== Ace2 Angiotensin-converting enzyme 2, Mus musculus [Q8R0I0] ==

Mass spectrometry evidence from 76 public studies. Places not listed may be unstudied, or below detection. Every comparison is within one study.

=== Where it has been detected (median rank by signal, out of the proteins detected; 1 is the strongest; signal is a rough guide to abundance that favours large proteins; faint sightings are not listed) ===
• cerebral microvessels  no. 120 of 2300 (1 study)
• intestinal juice  no. 100 of 360 (1 study)
• feces (microbial community with Mus musculus)  no. 170 of 750 (1 study)
• small intestine epithelium  no. 440 of 4200 (2 studies, 210 to 660)
• jejunum  no. 550 of 4500 (4 studies, 170 to 1200)
• feces  no. 280 of 990 (1 study)
• urine  no. 320 of 1300 (2 studies, 280 to 350)
• intestine  no. 820 of 6000 (4 studies, 360 to 1200)
• cecal contents (microbial community with Mus musculus)  no. 470 of 1800 (1 study)
• ileum  no. 870 of 6100 (1 study)
• intestinal villus  no. 420 of 1000 (1 study)
• small intestine  no. 1200 of 6000 (2 studies, 1000 to 1400)
• paw skin  no. 1500 of 6900 (2 studies, 710 to 2300)
• saliva  no. 1000 of 2700 (1 study)
• brain endothelial cells  no. 1300 of 4900 (4 studies, 800 to 1600)
• forebrain  no. 1800 of 7600 (1 study)
• intestinal organoids  no. 1400 of 4400 (2 studies, 920 to 2000)
• kidney tubules  no. 1700 of 6100 (2 studies, 1700 to 1800)
• femur  no. 2000 of 6200 (1 study)
• kidney  no. 1900 of 5200 (23 studies, middle half 1300 to 2300)
• glomerulus  no. 2000 of 4200 (3 studies, 1900 to 2900)
• pancreatic islets  no. 3000 of 7200 (4 studies, 1500 to 3600)
• astrocytes  no. 3000 of 6200 (1 study)
• retina  no. 3400 of 7700 (1 study)
• pancreas  no. 3400 of 7400 (2 studies, 3100 to 3700)
• dorsal root ganglion  no. 3800 of 8800 (2 studies, 3300 to 4200)
• pelvis  no. 3300 of 6100 (1 study)
• striatum  no. 4500 of 8800 (1 study)
• intestinal epithelial cells  no. 4300 of 7300 (1 study)
• forearm bone  no. 4100 of 6400 (1 study)
• sciatic nerve  no. 4500 of 7000 (3 studies, 3900 to 4800)
• brain  no. 5400 of 9400 (3 studies, 3900 to 6300)
• cerebral cortex  no. 6000 of 8600 (1 study)

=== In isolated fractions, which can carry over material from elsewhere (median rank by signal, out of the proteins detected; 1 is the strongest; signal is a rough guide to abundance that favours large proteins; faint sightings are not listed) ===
• intestine, integral membranes  no. 31 of 1900 (1 study)
• kidney, extracted fraction  no. 160 of 2300 (1 study)
• kidney, integral membranes  no. 160 of 1700 (1 study)
• brain microvessels, microvascular fragments  no. 950 of 9100 (1 study)
• intestinal organoids, mitochondria  no. 580 of 2700 (1 study)

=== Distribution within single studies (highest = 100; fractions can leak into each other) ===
• kidney 100, brain 20, liver 12
• kidney 100
• kidney 100, brain 17, liver 14
• small intestine 100, kidney 41, stomach 17, brain 14
• paw skin 100, sciatic nerve 10, dorsal root ganglion 10, dorsal spinal cord 10

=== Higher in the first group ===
• brain of C57BL/6J mice | 4 weeks vs 1 week of age | quantified only in 4 weeks (n=9)
• faeces of mice | high-fat diet vs control diet | 5.3x (n=9)
• mouse small intestinal organoids grown in culture | hymeglusin vs untreated control | 1.9x (n=3)
• mini-gut organoids grown from mouse Lgr5+ intestinal stem cells in Matrigel | differentiated enterocyte-like state (Wnt inhibition with IWP-2) vs crypt-like state (Wnt stimulation with CHIR99021) | 1000x (n=3)
• mini-gut organoids grown in Matrigel from mouse Lgr5+ intestinal stem cells | differentiated (Wnt inhibition, IWP-2) vs crypt-like (Wnt stimulation, CHIR99021) | 1400x (n=3)
• small intestinal organoids from VillinCreER T2 Cdk8 flox/flox Cdk19 knockout mice | 4-OHT-induced Cdk8 deletion (Cdk8/19 knockout) vs ethanol vehicle | 2.3x (n=3)
• kidney of C57BL/6J mice | 4 weeks vs 1 week of age | 2.1x (n=10)
• sciatic nerve of C57BL/6J mice | 14-week-old vs 4-week-old females | 1.9x (n=3)
• small intestinal crypts of young mice | dietary restriction vs ad libitum feeding | 1.9x (n=4)

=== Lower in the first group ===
• faeces of mice | 2'-fucosyllactose supplementation vs none, both on a high-fat diet | 7x (n=9)
• kidney of adult mice | unilateral ureteral obstruction vs sham operation | quantified only in Sham (n=5)

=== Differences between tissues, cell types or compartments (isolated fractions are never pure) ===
• Mus musculus | brain capillary fraction vs whole brain lysate | quantified only in brain capillaries (n=4)
• Mus musculus | isolated brain endothelial cells vs full brain tissue | 50x higher (n=4)
• laser-capture microdissected regions of mouse small intestine | crypt region (Paneth cell-enriched) vs villi | 13x lower (n=3)
• Mus musculus | villi vs crypts, both pair-fed | 5.9x higher (n=7)
• Mus musculus | kidney vs brain | 5.1x higher (n=2)
• Mus musculus | kidney vs brain | 5.8x higher (n=2)
• Mus musculus | Lgr5-high cells vs Lgr5-low cells | 2.1x lower (n=12)
• Mus musculus | lung vs kidney | quantified only in kidney (n=3)
• Mus musculus | epithelial cell-enriched fraction vs whole jejunum tissue | 2.8x higher (n=9)